**Vitis vinifera VIT_04s0023g03510 (Ferredoxin--NADP reductase)**

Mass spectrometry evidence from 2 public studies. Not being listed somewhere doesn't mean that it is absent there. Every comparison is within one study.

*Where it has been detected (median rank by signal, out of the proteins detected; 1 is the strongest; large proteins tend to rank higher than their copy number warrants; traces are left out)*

leaf (Vitis vinifera with Grapevine red blotch virus)  rank 53 of 3000 (1 study)
young leaf  rank 50 of 2400 (1 study)
leaf  rank 55 of 2900 (1 study)
young leaf (Vitis vinifera with Grapevine red blotch virus)  rank 51 of 2400 (1 study)
leaf petiole (Vitis vinifera with Grapevine red blotch virus)  rank 440 of 4000 (1 study)
leaf petiole  rank 480 of 3900 (1 study)
berry mesocarp  rank 340 of 1400 (1 study)

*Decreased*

veraison vs pre-veraison [berry mesocarp of Niagara Rosada grapevine]: 12-fold (n=3)
post-veraison vs pre-veraison [berry mesocarp of Niagara Rosada grapevine]: quantified only in Pre-veraison (n=3)
post-veraison vs veraison [berry mesocarp of Niagara Rosada grapevine]: quantified only in Veraison (n=3)